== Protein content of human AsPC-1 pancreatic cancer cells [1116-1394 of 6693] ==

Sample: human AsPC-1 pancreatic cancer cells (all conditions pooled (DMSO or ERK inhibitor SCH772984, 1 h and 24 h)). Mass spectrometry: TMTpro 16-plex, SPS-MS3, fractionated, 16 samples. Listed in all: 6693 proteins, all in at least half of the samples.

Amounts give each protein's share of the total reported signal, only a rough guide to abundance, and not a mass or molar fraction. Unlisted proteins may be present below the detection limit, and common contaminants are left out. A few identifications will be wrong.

rank,symbol,name,abundance (%)
1116,KHDRBS1,"KH domain-containing, RNA-binding, signal transduction-associated protein 1",0.017
1117,ZYX,Zyxin,0.017
1118,ABCF1,ATP-binding cassette sub-family F member 1,0.017
1119,PSMB7,Proteasome subunit beta type-7,0.017
1120,RPL35,Large ribosomal subunit protein uL29,0.017
1121,RRP12,RRP12-like protein,0.017
1122,LAP3,Cytosol aminopeptidase,0.017
1123,CD59,CD59 glycoprotein,0.017
1124,DDX6,Probable ATP-dependent RNA helicase DDX6,0.017
1125,BIRC6,Dual E2 ubiquitin-conjugating enzyme/E3 ubiquitin-protein ligase BIRC6,0.017
1126,ARHGEF12,Rho guanine nucleotide exchange factor 12,0.017
1127,PRPF40A,Pre-mRNA-processing factor 40 homolog A,0.017
1128,PAPSS2,Bifunctional 3'-phosphoadenosine 5'-phosphosulfate synthase 2,0.017
1129,ASAH1,Acid ceramidase,0.017
1130,SMARCC2,SWI/SNF complex subunit SMARCC2,0.017
1131,ZC3H15,Zinc finger CCCH domain-containing protein 15,0.017
1132,TXNDC12,Thioredoxin domain-containing protein 12,0.017
1133,NDUFS3,"NADH dehydrogenase [ubiquinone] iron-sulfur protein 3, mitochondrial",0.017
1134,ACOT9,"Acyl-coenzyme A thioesterase 9, mitochondrial",0.017
1135,YKT6,Synaptobrevin homolog YKT6,0.017
1136,UBE2T,Ubiquitin-conjugating enzyme E2 T,0.017
1137,RPL35A,Large ribosomal subunit protein eL33,0.017
1138,S100A13,Protein S100-A13,0.017
1139,OSBPL3,Oxysterol-binding protein-related protein 3,0.017
1140,CUL4A,Cullin-4A,0.017
1141,PRKAA1,5'-AMP-activated protein kinase catalytic subunit alpha-1,0.017
1142,PRPS2,Ribose-phosphate pyrophosphokinase 2,0.017
1143,EIF4E,Eukaryotic translation initiation factor 4E,0.017
1144,UBE2V1,Ubiquitin-conjugating enzyme E2 variant 1,0.017
1145,WASHC5,WASH complex subunit 5,0.016
1146,SF3A2,Splicing factor 3A subunit 2,0.016
1147,POFUT1,GDP-fucose protein O-fucosyltransferase 1,0.016
1148,NLN,"Neurolysin, mitochondrial",0.016
1149,EIF3E,Eukaryotic translation initiation factor 3 subunit E,0.016
1150,USP24,Ubiquitin carboxyl-terminal hydrolase 24,0.016
1151,ACY1,Aminoacylase-1,0.016
1152,RCC1,Regulator of chromosome condensation,0.016
1153,PSMD14,26S proteasome non-ATPase regulatory subunit 14,0.016
1154,UTP20,Small subunit processome component 20 homolog,0.016
1155,MT-CO2,Cytochrome c oxidase subunit 2,0.016
1156,MAN2A1,Alpha-mannosidase 2,0.016
1157,NOMO1,BOS complex subunit NOMO1,0.016
1158,ACTG1,"Actin, cytoplasmic 2",0.016
1159,AKAP9,A-kinase anchor protein 9,0.016
1160,STK39,STE20/SPS1-related proline-alanine-rich protein kinase,0.016
1161,PDLIM7,PDZ and LIM domain protein 7,0.016
1162,SERPINE2,Glia-derived nexin,0.016
1163,NUP155,Nuclear pore complex protein Nup155,0.016
1164,UFL1,E3 UFM1-protein ligase 1,0.016
1165,ELAC2,Zinc phosphodiesterase ELAC protein 2,0.016
1166,TBL1XR1,F-box-like/WD repeat-containing protein TBL1XR1,0.016
1167,TFG,Protein TFG,0.016
1168,TUBA4A,Tubulin alpha-4A chain,0.016
1169,PRKAG1,5'-AMP-activated protein kinase subunit gamma-1,0.016
1170,ATP5MG,"ATP synthase F(0) complex subunit g, mitochondrial",0.016
1171,SNX5,Sorting nexin-5,0.016
1172,RPL15,Large ribosomal subunit protein eL15,0.016
1173,FUS,RNA-binding protein FUS,0.016
1174,EXOSC10,Exosome complex component 10,0.016
1175,RAP1GDS1,Rap1 GTPase-GDP dissociation stimulator 1,0.016
1176,GNAS,Guanine nucleotide-binding protein G(s) subunit alpha isoforms XLas,0.016
1177,MTHFD1L,"Monofunctional C1-tetrahydrofolate synthase, mitochondrial",0.016
1178,AKR7A3,Aldo-keto reductase family 7 member A3,0.016
1179,TMEM205,Transmembrane protein 205,0.016
1180,TMED2,Transmembrane emp24 domain-containing protein 2,0.016
1181,RIF1,Telomere-associated protein RIF1,0.016
1182,EIF3F,Eukaryotic translation initiation factor 3 subunit F,0.016
1183,NCBP1,Nuclear cap-binding protein subunit 1,0.016
1184,PPIF,"Peptidyl-prolyl cis-trans isomerase F, mitochondrial",0.016
1185,ISG15,Ubiquitin-like protein ISG15,0.016
1186,NT5C3A,Cytosolic 5'-nucleotidase 3A,0.016
1187,AHSA1,Activator of 90 kDa heat shock protein ATPase homolog 1,0.016
1188,METAP2,Methionine aminopeptidase 2,0.016
1189,PPP6R3,Serine/threonine-protein phosphatase 6 regulatory subunit 3,0.016
1190,SRPRA,Signal recognition particle receptor subunit alpha,0.016
1191,RBM4,RNA-binding protein 4,0.016
1192,EHBP1,EH domain-binding protein 1,0.016
1193,TSG101,Tumor susceptibility gene 101 protein,0.016
1194,FTSJ3,pre-rRNA 2'-O-ribose RNA methyltransferase FTSJ3,0.016
1195,CHD2,Chromodomain-helicase-DNA-binding protein 2,0.016
1196,SRSF9,Serine/arginine-rich splicing factor 9,0.016
1197,EIF4A3,Eukaryotic initiation factor 4A-III,0.016
1198,DENR,Density-regulated protein,0.016
1199,PHLDA1,Pleckstrin homology-like domain family A member 1,0.016
1200,NT5DC1,5'-nucleotidase domain-containing protein 1,0.016
1201,ADD1,Alpha-adducin,0.016
1202,GET3,ATPase GET3,0.016
1203,VPS4A,Vacuolar protein sorting-associated protein 4A,0.015
1204,PACSIN2,Protein kinase C and casein kinase substrate in neurons protein 2,0.015
1205,RPS23,Small ribosomal subunit protein uS12,0.015
1206,PRKAR2A,cAMP-dependent protein kinase type II-alpha regulatory subunit,0.015
1207,TRIP10,Cdc42-interacting protein 4,0.015
1208,RBM47,RNA-binding protein 47,0.015
1209,RALA,Ras-related protein Ral-A,0.015
1210,ATP5PF,"ATP synthase peripheral stalk subunit F6, mitochondrial",0.015
1211,PDS5B,Sister chromatid cohesion protein PDS5 homolog B,0.015
1212,TOMM22,Mitochondrial import receptor subunit TOM22 homolog,0.015
1213,NAPA,Alpha-soluble NSF attachment protein,0.015
1214,DDX51,ATP-dependent RNA helicase DDX51,0.015
1215,NDUFV2,"NADH dehydrogenase [ubiquinone] flavoprotein 2, mitochondrial",0.015
1216,MYLK,"Myosin light chain kinase, smooth muscle",0.015
1217,AQR,RNA helicase aquarius,0.015
1218,CPSF6,Cleavage and polyadenylation specificity factor subunit 6,0.015
1219,THUMPD1,THUMP domain-containing protein 1,0.015
1220,KIF14,Kinesin-like protein KIF14,0.015
1221,SART1,U4/U6.U5 tri-snRNP-associated protein 1,0.015
1222,TOP2B,DNA topoisomerase 2-beta,0.015
1223,HINT2,Adenosine 5'-monophosphoramidase HINT2,0.015
1224,BLMH,Bleomycin hydrolase,0.015
1225,ADNP,Activity-dependent neuroprotector homeobox protein,0.015
1226,DIP2B,Disco-interacting protein 2 homolog B,0.015
1227,MYO1D,Unconventional myosin-Id,0.015
1228,SMAP,Small acidic protein,0.015
1229,PTPN12,Tyrosine-protein phosphatase non-receptor type 12,0.015
1230,CMPK1,UMP-CMP kinase,0.015
1231,HSPA14,Heat shock 70 kDa protein 14,0.015
1232,SYMPK,Symplekin,0.015
1233,TNS3,Tensin-3,0.015
1234,COPZ1,Coatomer subunit zeta-1,0.015
1235,IDH3B,"Isocitrate dehydrogenase [NAD] subunit beta, mitochondrial",0.015
1236,GALNT2,Polypeptide N-acetylgalactosaminyltransferase 2,0.015
1237,ATP5PB,"ATP synthase peripheral stalk subunit b, mitochondrial",0.015
1238,MAP2K2,Dual specificity mitogen-activated protein kinase kinase 2,0.015
1239,SH2D4A,SH2 domain-containing protein 4A,0.015
1240,PHB2,Prohibitin-2,0.015
1241,PC,"Pyruvate carboxylase, mitochondrial",0.015
1242,ATP13A1,Endoplasmic reticulum transmembrane helix translocase,0.015
1243,GNG12,Guanine nucleotide-binding protein G(I)/G(S)/G(O) subunit gamma-12,0.015
1244,UGT1A10/UGT1A8,UDP-glucuronosyltransferase 1A10,0.015
1245,ATAD3B,ATPase family AAA domain-containing protein 3B,0.015
1246,ABCF2,ATP-binding cassette sub-family F member 2,0.015
1247,ERP44,Endoplasmic reticulum resident protein 44,0.015
1248,GALE,UDP-glucose 4-epimerase,0.015
1249,SPTLC1,Serine palmitoyltransferase 1,0.015
1250,TOMM34,Mitochondrial import receptor subunit TOM34,0.015
1251,CDKN2AIP,CDKN2A-interacting protein,0.015
1252,SORL1,Sortilin-related receptor,0.015
1253,NUP50,Nuclear pore complex protein Nup50,0.015
1254,CUL3,Cullin-3,0.015
1255,PRMT5,Protein arginine N-methyltransferase 5,0.015
1256,RPL28,Large ribosomal subunit protein eL28,0.015
1257,SCRN1,Secernin-1,0.015
1258,STRN,Striatin,0.015
1259,GNAI2,Guanine nucleotide-binding protein G(i) subunit alpha-2,0.015
1260,RBM28,RNA-binding protein 28,0.015
1261,DIABLO,Diablo IAP-binding mitochondrial protein,0.015
1262,LYAR,Cell growth-regulating nucleolar protein,0.015
1263,ROCK1,Rho-associated protein kinase 1,0.015
1264,AK1,Adenylate kinase isoenzyme 1,0.015
1265,PNN,Pinin,0.015
1266,WDR11,WD repeat-containing protein 11,0.015
1267,DDX42,ATP-dependent RNA helicase DDX42,0.015
1268,UTP14A,U3 small nucleolar RNA-associated protein 14 homolog A,0.015
1269,PHPT1,14 kDa phosphohistidine phosphatase,0.015
1270,ABHD14B,Putative protein-lysine deacylase ABHD14B,0.015
1271,SUPT5H,Transcription elongation factor SPT5,0.015
1272,TARDBP,TAR DNA-binding protein 43,0.015
1273,EHBP1L1,EH domain-binding protein 1-like protein 1,0.015
1274,STK24,Serine/threonine-protein kinase 24,0.014
1275,NUP160,Nuclear pore complex protein Nup160,0.014
1276,TIMM44,Mitochondrial import inner membrane translocase subunit TIM44,0.014
1277,SMS,Spermine synthase,0.014
1278,RPL29,Large ribosomal subunit protein eL29,0.014
1279,CDC5L,Cell division cycle 5-like protein,0.014
1280,JPT1,Jupiter microtubule associated homolog 1,0.014
1281,YTHDF2,YTH domain-containing family protein 2,0.014
1282,SFXN1,Sideroflexin-1,0.014
1283,CDV3,Protein CDV3 homolog,0.014
1284,SMCHD1,Structural maintenance of chromosomes flexible hinge domain-containing protein 1,0.014
1285,ACAA1,"3-ketoacyl-CoA thiolase, peroxisomal",0.014
1286,CARHSP1,Calcium-regulated heat-stable protein 1,0.014
1287,CLPX,"ATP-dependent clpX-like chaperone, mitochondrial",0.014
1288,PTPN23,Tyrosine-protein phosphatase non-receptor type 23,0.014
1289,H1-4,Histone H1.4,0.014
1290,P4HA1,Prolyl 4-hydroxylase subunit alpha-1,0.014
1291,UFM1,Ubiquitin-fold modifier 1,0.014
1292,MRPL39,Large ribosomal subunit protein mL39,0.014
1293,GRN,Progranulin,0.014
1294,NDUFV1,"NADH dehydrogenase [ubiquinone] flavoprotein 1, mitochondrial",0.014
1295,SRP19,Signal recognition particle 19 kDa protein,0.014
1296,TUBB8,Tubulin beta-8 chain,0.014
1297,PCYOX1,Prenylcysteine oxidase 1,0.014
1298,DDAH2,Putative hydrolase DDAH2,0.014
1299,GTPBP4,GTP-binding protein 4,0.014
1300,SH3GL1,Endophilin-A2,0.014
1301,COPS3,COP9 signalosome complex subunit 3,0.014
1302,ASS1,Argininosuccinate synthase,0.014
1303,XPOT,Exportin-T,0.014
1304,NEK7,Serine/threonine-protein kinase Nek7,0.014
1305,BOP1,Ribosome biogenesis protein BOP1,0.014
1306,LPP,Lipoma-preferred partner,0.014
1307,ATP1B3,Sodium/potassium-transporting ATPase subunit beta-3,0.014
1308,RDX,Radixin,0.014
1309,WDR44,WD repeat-containing protein 44,0.014
1310,STK10,Serine/threonine-protein kinase 10,0.014
1311,SRP14,Signal recognition particle 14 kDa protein,0.014
1312,XPO5,Exportin-5,0.014
1313,KPNA4,Importin subunit alpha-3,0.014
1314,SF1,Splicing factor 1,0.014
1315,TMED10,Transmembrane emp24 domain-containing protein 10,0.014
1316,HGS,Hepatocyte growth factor-regulated tyrosine kinase substrate,0.014
1317,MPST,3-mercaptopyruvate sulfurtransferase,0.014
1318,HM13,Signal peptide peptidase,0.014
1319,MAOB,Amine oxidase [flavin-containing] B,0.014
1320,THOC3,THO complex subunit 3,0.014
1321,DNPEP,Aspartyl aminopeptidase,0.014
1322,AFDN,Afadin,0.014
1323,COX6B1,Cytochrome c oxidase subunit 6B1,0.014
1324,EEF1E1,Eukaryotic translation elongation factor 1 epsilon-1,0.014
1325,ADSL,Adenylosuccinate lyase,0.014
1326,SUCLG1,"Succinate--CoA ligase [ADP/GDP-forming] subunit alpha, mitochondrial",0.014
1327,RAP1B/RAP1BL,Ras-related protein Rap-1b,0.014
1328,KDM3B,Lysine-specific demethylase 3B,0.014
1329,TMT1B,Thiol S-methyltransferase TMT1B,0.014
1330,EMC1,ER membrane protein complex subunit 1,0.014
1331,ABCD3,ATP-binding cassette sub-family D member 3,0.014
1332,SKIC2,Superkiller complex protein 2,0.014
1333,GALM,Galactose mutarotase,0.014
1334,MOGS,Mannosyl-oligosaccharide glucosidase,0.014
1335,MSLN,Mesothelin,0.014
1336,ALYREF,THO complex subunit 4,0.014
1337,RRS1,Ribosome biogenesis regulatory protein homolog,0.014
1338,GLB1,Beta-galactosidase,0.014
1339,SEC16A,Protein transport protein Sec16A,0.014
1340,LARP4B,La-related protein 4B,0.014
1341,SNX9,Sorting nexin-9,0.014
1342,ATXN2L,Ataxin-2-like protein,0.014
1343,H2AZ2/H2AZ1,Histone H2A.V,0.014
1344,CRAT,Carnitine O-acetyltransferase,0.014
1345,UBQLN4,Ubiquilin-4,0.014
1346,STAG2,Cohesin subunit SA-2,0.013
1347,SVIL,Supervillin,0.013
1348,GCC2,GRIP and coiled-coil domain-containing protein 2,0.013
1349,OGT,UDP-N-acetylglucosamine--peptide N-acetylglucosaminyltransferase 110 kDa subunit,0.013
1350,PURA,Transcriptional activator protein Pur-alpha,0.013
1351,TBCD,Tubulin-specific chaperone D,0.013
1352,CPT2,"Carnitine O-palmitoyltransferase 2, mitochondrial",0.013
1353,DTYMK,Thymidylate kinase,0.013
1354,TBK1,Serine/threonine-protein kinase TBK1,0.013
1355,CLIC4,Chloride intracellular channel protein 4,0.013
1356,RBM17,Splicing factor 45,0.013
1357,NIPSNAP3A,Protein NipSnap homolog 3A,0.013
1358,VWA8,von Willebrand factor A domain-containing protein 8,0.013
1359,ILVBL,2-hydroxyacyl-CoA lyase 2,0.013
1360,PSAT1,Phosphoserine aminotransferase,0.013
1361,COPS2,COP9 signalosome complex subunit 2,0.013
1362,UCHL3,Ubiquitin carboxyl-terminal hydrolase isozyme L3,0.013
1363,DNM1,Dynamin-1,0.013
1364,CUL1,Cullin-1,0.013
1365,MCTS1,Malignant T-cell-amplified sequence 1,0.013
1366,TGOLN2,Trans-Golgi network integral membrane protein 2,0.013
1367,NSFL1C,NSFL1 cofactor p47,0.013
1368,NUP54,Nucleoporin p54,0.013
1369,EBNA1BP2,Probable rRNA-processing protein EBP2,0.013
1370,CNP,"2',3'-cyclic-nucleotide 3'-phosphodiesterase",0.013
1371,APC,Adenomatous polyposis coli protein,0.013
1372,FAH,Fumarylacetoacetase,0.013
1373,PPP1R12A,Protein phosphatase 1 regulatory subunit 12A,0.013
1374,NUTF2,Nuclear transport factor 2,0.013
1375,CLPP,"ATP-dependent Clp protease proteolytic subunit, mitochondrial",0.013
1376,FUBP3,Far upstream element-binding protein 3,0.013
1377,CAPN5,Calpain-5,0.013
1378,ZW10,Centromere/kinetochore protein zw10 homolog,0.013
1379,CRYBG1,Beta/gamma crystallin domain-containing protein 1,0.013
1380,GRWD1,Glutamate-rich WD repeat-containing protein 1,0.013
1381,UBXN1,UBX domain-containing protein 1,0.013
1382,ERBIN,Erbin,0.013
1383,VAPB,Vesicle-associated membrane protein-associated protein B/C,0.013
1384,CPSF1,Cleavage and polyadenylation specificity factor subunit 1,0.013
1385,GOLGA3,Golgin subfamily A member 3,0.013
1386,SNX1,Sorting nexin-1,0.013
1387,USP39,Ubiquitin carboxyl-terminal hydrolase 39,0.013
1388,FCHO2,F-BAR domain only protein 2,0.013
1389,CLINT1,Clathrin interactor 1,0.013
1390,RCC2,Protein RCC2,0.013
1391,MMUT,"Methylmalonyl-CoA mutase, mitochondrial",0.013
1392,UFD1,Ubiquitin recognition factor in ER-associated degradation protein 1,0.013
1393,CLASP1,CLIP-associating protein 1,0.013
1394,MRPL44,Large ribosomal subunit protein mL44,0.013